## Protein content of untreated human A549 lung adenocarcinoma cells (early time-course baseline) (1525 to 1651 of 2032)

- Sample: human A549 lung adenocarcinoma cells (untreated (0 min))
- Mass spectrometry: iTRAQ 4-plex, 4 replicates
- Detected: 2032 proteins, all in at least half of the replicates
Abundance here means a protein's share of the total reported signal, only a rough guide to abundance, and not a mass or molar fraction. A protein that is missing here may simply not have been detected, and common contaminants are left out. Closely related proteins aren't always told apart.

{"Rank": 1525, "Gene": "TMCO1", "Accession": "Q9UM00", "Abundance (ppm)": 56, "Seen in": "3/4"}
{"Rank": 1526, "Gene": "STK24/STK26", "Accession": "Q9Y6E0", "Abundance (ppm)": 56, "Seen in": "3/4"}
{"Rank": 1527, "Gene": "CDK6", "Accession": "Q00534", "Abundance (ppm)": 56, "Seen in": "4/4"}
{"Rank": 1528, "Gene": "TRIP13", "Accession": "Q15645", "Abundance (ppm)": 56, "Seen in": "3/4"}
{"Rank": 1529, "Gene": "AGFG1", "Accession": "P52594", "Abundance (ppm)": 56, "Seen in": "4/4"}
{"Rank": 1530, "Gene": "ASPSCR1", "Accession": "Q9BZE9", "Abundance (ppm)": 56, "Seen in": "4/4"}
{"Rank": 1531, "Gene": "COPS8", "Accession": "Q99627", "Abundance (ppm)": 55, "Seen in": "4/4"}
{"Rank": 1532, "Gene": "NUDT5", "Accession": "Q9UKK9", "Abundance (ppm)": 55, "Seen in": "4/4"}
{"Rank": 1533, "Gene": "ERLIN1", "Accession": "O75477", "Abundance (ppm)": 55, "Seen in": "4/4"}
{"Rank": 1534, "Gene": "UFC1", "Accession": "Q9Y3C8", "Abundance (ppm)": 55, "Seen in": "4/4"}
{"Rank": 1535, "Gene": "MAPK1", "Accession": "P28482", "Abundance (ppm)": 55, "Seen in": "3/4"}
{"Rank": 1536, "Gene": "CHMP2A", "Accession": "O43633", "Abundance (ppm)": 55, "Seen in": "3/4"}
{"Rank": 1537, "Gene": "TOR1AIP2", "Accession": "Q8NFQ8", "Abundance (ppm)": 55, "Seen in": "4/4"}
{"Rank": 1538, "Gene": "RFC4", "Accession": "P35249", "Abundance (ppm)": 55, "Seen in": "3/4"}
{"Rank": 1539, "Gene": "DHX36", "Accession": "Q9H2U1", "Abundance (ppm)": 55, "Seen in": "4/4"}
{"Rank": 1540, "Gene": "TM9SF3", "Accession": "Q9HD45", "Abundance (ppm)": 54, "Seen in": "3/4"}
{"Rank": 1541, "Gene": "XPOT", "Accession": "O43592", "Abundance (ppm)": 54, "Seen in": "4/4"}
{"Rank": 1542, "Gene": "PIN4", "Accession": "Q9Y237", "Abundance (ppm)": 54, "Seen in": "4/4"}
{"Rank": 1543, "Gene": "VAMP3/VAMP2", "Accession": "Q15836", "Abundance (ppm)": 54, "Seen in": "4/4"}
{"Rank": 1544, "Gene": "CD47", "Accession": "Q08722", "Abundance (ppm)": 54, "Seen in": "3/4"}
{"Rank": 1545, "Gene": "PALLD", "Accession": "Q8WX93", "Abundance (ppm)": 54, "Seen in": "4/4"}
{"Rank": 1546, "Gene": "DHX29", "Accession": "Q7Z478", "Abundance (ppm)": 54, "Seen in": "3/4"}
{"Rank": 1547, "Gene": "MRPS7", "Accession": "Q9Y2R9", "Abundance (ppm)": 53, "Seen in": "4/4"}
{"Rank": 1548, "Gene": "ANXA10", "Accession": "Q9UJ72", "Abundance (ppm)": 53, "Seen in": "4/4"}
{"Rank": 1549, "Gene": "BOP1", "Accession": "Q14137", "Abundance (ppm)": 53, "Seen in": "4/4"}
{"Rank": 1550, "Gene": "CPT1A", "Accession": "P50416", "Abundance (ppm)": 53, "Seen in": "4/4"}
{"Rank": 1551, "Gene": "MPHOSPH10", "Accession": "O00566", "Abundance (ppm)": 53, "Seen in": "4/4"}
{"Rank": 1552, "Gene": "INTS3", "Accession": "Q68E01", "Abundance (ppm)": 53, "Seen in": "3/4"}
{"Rank": 1553, "Gene": "ATP5MK", "Accession": "Q96IX5", "Abundance (ppm)": 53, "Seen in": "4/4"}
{"Rank": 1554, "Gene": "AQR", "Accession": "O60306", "Abundance (ppm)": 53, "Seen in": "4/4"}
{"Rank": 1555, "Gene": "UBA3", "Accession": "Q8TBC4", "Abundance (ppm)": 53, "Seen in": "4/4"}
{"Rank": 1556, "Gene": "GDI1", "Accession": "P60028", "Abundance (ppm)": 53, "Seen in": "4/4"}
{"Rank": 1557, "Gene": "PTRHD1", "Accession": "Q6GMV3", "Abundance (ppm)": 53, "Seen in": "3/4"}
{"Rank": 1558, "Gene": "SSR1", "Accession": "P43307", "Abundance (ppm)": 53, "Seen in": "4/4"}
{"Rank": 1559, "Gene": "YARS2", "Accession": "Q9Y2Z4", "Abundance (ppm)": 53, "Seen in": "4/4"}
{"Rank": 1560, "Gene": "BAG5", "Accession": "Q9UL15", "Abundance (ppm)": 53, "Seen in": "4/4"}
{"Rank": 1561, "Gene": "DIDO1", "Accession": "Q9BTC0", "Abundance (ppm)": 53, "Seen in": "4/4"}
{"Rank": 1562, "Gene": "NOL6", "Accession": "Q9H6R4", "Abundance (ppm)": 52, "Seen in": "3/4"}
{"Rank": 1563, "Gene": "GLRX5", "Accession": "Q86SX6", "Abundance (ppm)": 52, "Seen in": "4/4"}
{"Rank": 1564, "Gene": "PTPN12", "Accession": "Q05209", "Abundance (ppm)": 52, "Seen in": "3/4"}
{"Rank": 1565, "Gene": "SNRPD1", "Accession": "P62314", "Abundance (ppm)": 52, "Seen in": "4/4"}
{"Rank": 1566, "Gene": "SMAP", "Accession": "O00193", "Abundance (ppm)": 52, "Seen in": "3/4"}
{"Rank": 1567, "Gene": "POLR1G", "Accession": "O15446", "Abundance (ppm)": 52, "Seen in": "3/4"}
{"Rank": 1568, "Gene": "SNW1", "Accession": "Q13573", "Abundance (ppm)": 51, "Seen in": "4/4"}
{"Rank": 1569, "Gene": "PNP", "Accession": "P00491", "Abundance (ppm)": 51, "Seen in": "4/4"}
{"Rank": 1570, "Gene": "MTA2", "Accession": "O94776", "Abundance (ppm)": 51, "Seen in": "3/4"}
{"Rank": 1571, "Gene": "TIAL1", "Accession": "Q01085", "Abundance (ppm)": 51, "Seen in": "3/4"}
{"Rank": 1572, "Gene": "NUDCD1", "Accession": "Q96RS6", "Abundance (ppm)": 51, "Seen in": "4/4"}
{"Rank": 1573, "Gene": "ADRM1", "Accession": "Q16186", "Abundance (ppm)": 51, "Seen in": "4/4"}
{"Rank": 1574, "Gene": "POLR2C", "Accession": "P19387", "Abundance (ppm)": 50, "Seen in": "4/4"}
{"Rank": 1575, "Gene": "UBE2O", "Accession": "Q9C0C9", "Abundance (ppm)": 50, "Seen in": "4/4"}
{"Rank": 1576, "Gene": "GOLGB1", "Accession": "Q14789", "Abundance (ppm)": 50, "Seen in": "4/4"}
{"Rank": 1577, "Gene": "TST", "Accession": "Q16762", "Abundance (ppm)": 50, "Seen in": "4/4"}
{"Rank": 1578, "Gene": "RPRD1B", "Accession": "Q9NQG5", "Abundance (ppm)": 50, "Seen in": "4/4"}
{"Rank": 1579, "Gene": "POFUT1", "Accession": "Q9H488", "Abundance (ppm)": 50, "Seen in": "4/4"}
{"Rank": 1580, "Gene": "EMG1", "Accession": "Q92979", "Abundance (ppm)": 50, "Seen in": "3/4"}
{"Rank": 1581, "Gene": "SCRIB", "Accession": "Q14160", "Abundance (ppm)": 49, "Seen in": "4/4"}
{"Rank": 1582, "Gene": "AHCYL1/AHCYL2", "Accession": "O43865", "Abundance (ppm)": 49, "Seen in": "4/4"}
{"Rank": 1583, "Gene": "MRPL49", "Accession": "Q13405", "Abundance (ppm)": 49, "Seen in": "3/4"}
{"Rank": 1584, "Gene": "MFF", "Accession": "Q9GZY8", "Abundance (ppm)": 49, "Seen in": "4/4"}
{"Rank": 1585, "Gene": "NT5DC1", "Accession": "Q5TFE4", "Abundance (ppm)": 49, "Seen in": "4/4"}
{"Rank": 1586, "Gene": "DOCK7", "Accession": "Q96N67", "Abundance (ppm)": 49, "Seen in": "4/4"}
{"Rank": 1587, "Gene": "SAR1A", "Accession": "Q9NR31", "Abundance (ppm)": 49, "Seen in": "4/4"}
{"Rank": 1588, "Gene": "UGGT1", "Accession": "Q9NYU2", "Abundance (ppm)": 49, "Seen in": "4/4"}
{"Rank": 1589, "Gene": "PLD3", "Accession": "Q8IV08", "Abundance (ppm)": 49, "Seen in": "3/4"}
{"Rank": 1590, "Gene": "ITGB3", "Accession": "P05106", "Abundance (ppm)": 48, "Seen in": "2/4"}
{"Rank": 1591, "Gene": "PPIL1", "Accession": "Q9Y3C6", "Abundance (ppm)": 48, "Seen in": "3/4"}
{"Rank": 1592, "Gene": "MRPS23", "Accession": "Q9Y3D9", "Abundance (ppm)": 48, "Seen in": "4/4"}
{"Rank": 1593, "Gene": "NAGK", "Accession": "Q9UJ70", "Abundance (ppm)": 48, "Seen in": "4/4"}
{"Rank": 1594, "Gene": "HSD17B12", "Accession": "Q53GQ0", "Abundance (ppm)": 48, "Seen in": "3/4"}
{"Rank": 1595, "Gene": "PELP1", "Accession": "Q8IZL8", "Abundance (ppm)": 47, "Seen in": "4/4"}
{"Rank": 1596, "Gene": "TWF2", "Accession": "Q6IBS0", "Abundance (ppm)": 47, "Seen in": "4/4"}
{"Rank": 1597, "Gene": "NOC2L", "Accession": "Q9Y3T9", "Abundance (ppm)": 47, "Seen in": "3/4"}
{"Rank": 1598, "Gene": "ERAP1", "Accession": "Q9NZ08", "Abundance (ppm)": 47, "Seen in": "4/4"}
{"Rank": 1599, "Gene": "NUP214", "Accession": "P35658", "Abundance (ppm)": 47, "Seen in": "4/4"}
{"Rank": 1600, "Gene": "EIF3M", "Accession": "Q7L2H7", "Abundance (ppm)": 46, "Seen in": "4/4"}
{"Rank": 1601, "Gene": "MRPL28", "Accession": "Q13084", "Abundance (ppm)": 46, "Seen in": "4/4"}
{"Rank": 1602, "Gene": "TUBB2A/TUBB2B", "Accession": "Q13885", "Abundance (ppm)": 46, "Seen in": "3/4"}
{"Rank": 1603, "Gene": "GFM1", "Accession": "Q96RP9", "Abundance (ppm)": 46, "Seen in": "4/4"}
{"Rank": 1604, "Gene": "CSTF3", "Accession": "Q12996", "Abundance (ppm)": 46, "Seen in": "4/4"}
{"Rank": 1605, "Gene": "RRP9", "Accession": "O43818", "Abundance (ppm)": 46, "Seen in": "3/4"}
{"Rank": 1606, "Gene": "SLC25A10", "Accession": "Q9UBX3", "Abundance (ppm)": 46, "Seen in": "4/4"}
{"Rank": 1607, "Gene": "UTP18", "Accession": "Q9Y5J1", "Abundance (ppm)": 46, "Seen in": "3/4"}
{"Rank": 1608, "Gene": "CD109", "Accession": "Q6YHK3", "Abundance (ppm)": 45, "Seen in": "4/4"}
{"Rank": 1609, "Gene": "MCCC2", "Accession": "Q9HCC0", "Abundance (ppm)": 45, "Seen in": "4/4"}
{"Rank": 1610, "Gene": "PIGS", "Accession": "Q96S52", "Abundance (ppm)": 45, "Seen in": "4/4"}
{"Rank": 1611, "Gene": "GRB2", "Accession": "P62993", "Abundance (ppm)": 45, "Seen in": "4/4"}
{"Rank": 1612, "Gene": "TRA2A", "Accession": "Q13595", "Abundance (ppm)": 45, "Seen in": "4/4"}
{"Rank": 1613, "Gene": "HMG20A", "Accession": "Q9NP66", "Abundance (ppm)": 45, "Seen in": "4/4"}
{"Rank": 1614, "Gene": "FAH", "Accession": "P16930", "Abundance (ppm)": 45, "Seen in": "4/4"}
{"Rank": 1615, "Gene": "CENPV", "Accession": "Q7Z7K6", "Abundance (ppm)": 45, "Seen in": "4/4"}
{"Rank": 1616, "Gene": "HRAS/KRAS/NRAS", "Accession": "P01112", "Abundance (ppm)": 45, "Seen in": "3/4"}
{"Rank": 1617, "Gene": "SFXN3", "Accession": "Q9BWM7", "Abundance (ppm)": 45, "Seen in": "4/4"}
{"Rank": 1618, "Gene": "AAR2", "Accession": "Q9Y312", "Abundance (ppm)": 45, "Seen in": "3/4"}
{"Rank": 1619, "Gene": "PLOD1", "Accession": "Q02809", "Abundance (ppm)": 45, "Seen in": "4/4"}
{"Rank": 1620, "Gene": "PPME1", "Accession": "Q9Y570", "Abundance (ppm)": 45, "Seen in": "4/4"}
{"Rank": 1621, "Gene": "IAH1", "Accession": "Q2TAA2", "Abundance (ppm)": 45, "Seen in": "4/4"}
{"Rank": 1622, "Gene": "DDX39A", "Accession": "O00148", "Abundance (ppm)": 44, "Seen in": "4/4"}
{"Rank": 1623, "Gene": "CCDC47", "Accession": "Q96A33", "Abundance (ppm)": 44, "Seen in": "4/4"}
{"Rank": 1624, "Gene": "DCUN1D1", "Accession": "Q96GG9", "Abundance (ppm)": 44, "Seen in": "4/4"}
{"Rank": 1625, "Gene": "VRK1", "Accession": "Q99986", "Abundance (ppm)": 44, "Seen in": "2/4"}
{"Rank": 1626, "Gene": "LARP4", "Accession": "Q71RC2", "Abundance (ppm)": 44, "Seen in": "2/4"}
{"Rank": 1627, "Gene": "MFGE8", "Accession": "Q08431", "Abundance (ppm)": 44, "Seen in": "3/4"}
{"Rank": 1628, "Gene": "DIAPH1", "Accession": "O60610", "Abundance (ppm)": 44, "Seen in": "4/4"}
{"Rank": 1629, "Gene": "XPO5", "Accession": "Q9HAV4", "Abundance (ppm)": 44, "Seen in": "4/4"}
{"Rank": 1630, "Gene": "SRSF11", "Accession": "Q05519", "Abundance (ppm)": 44, "Seen in": "4/4"}
{"Rank": 1631, "Gene": "CPSF2", "Accession": "Q9P2I0", "Abundance (ppm)": 44, "Seen in": "2/4"}
{"Rank": 1632, "Gene": "TK1", "Accession": "P04183", "Abundance (ppm)": 43, "Seen in": "4/4"}
{"Rank": 1633, "Gene": "NMRAL1", "Accession": "Q9HBL8", "Abundance (ppm)": 43, "Seen in": "4/4"}
{"Rank": 1634, "Gene": "BRAT1", "Accession": "Q6PJG6", "Abundance (ppm)": 43, "Seen in": "4/4"}
{"Rank": 1635, "Gene": "GINS4", "Accession": "Q9BRT9", "Abundance (ppm)": 43, "Seen in": "4/4"}
{"Rank": 1636, "Gene": "DARS2", "Accession": "Q6PI48", "Abundance (ppm)": 43, "Seen in": "4/4"}
{"Rank": 1637, "Gene": "ZNF185", "Accession": "O15231", "Abundance (ppm)": 43, "Seen in": "4/4"}
{"Rank": 1638, "Gene": "LANCL1", "Accession": "O43813", "Abundance (ppm)": 43, "Seen in": "4/4"}
{"Rank": 1639, "Gene": "LIN7C", "Accession": "Q9NUP9", "Abundance (ppm)": 43, "Seen in": "4/4"}
{"Rank": 1640, "Gene": "EEF1E1", "Accession": "O43324", "Abundance (ppm)": 43, "Seen in": "3/4"}
{"Rank": 1641, "Gene": "TPP1", "Accession": "Q5IS74", "Abundance (ppm)": 43, "Seen in": "3/4"}
{"Rank": 1642, "Gene": "MARCKSL1", "Accession": "P49006", "Abundance (ppm)": 43, "Seen in": "4/4"}
{"Rank": 1643, "Gene": "SNRNP40", "Accession": "Q96DI7", "Abundance (ppm)": 42, "Seen in": "3/4"}
{"Rank": 1644, "Gene": "SUCLA2", "Accession": "Q9P2R7", "Abundance (ppm)": 42, "Seen in": "2/4"}
{"Rank": 1645, "Gene": "FMR1", "Accession": "Q06787", "Abundance (ppm)": 42, "Seen in": "2/4"}
{"Rank": 1646, "Gene": "VPS13C", "Accession": "Q709C8", "Abundance (ppm)": 42, "Seen in": "3/4"}
{"Rank": 1647, "Gene": "GIGYF2", "Accession": "Q6Y7W6", "Abundance (ppm)": 42, "Seen in": "4/4"}
{"Rank": 1648, "Gene": "CEBPZ", "Accession": "Q03701", "Abundance (ppm)": 42, "Seen in": "4/4"}
{"Rank": 1649, "Gene": "BCAS2", "Accession": "O75934", "Abundance (ppm)": 42, "Seen in": "3/4"}
{"Rank": 1650, "Gene": "MRPS30", "Accession": "Q9NP92", "Abundance (ppm)": 42, "Seen in": "4/4"}
{"Rank": 1651, "Gene": "CYB5A", "Accession": "P00167", "Abundance (ppm)": 41, "Seen in": "4/4"}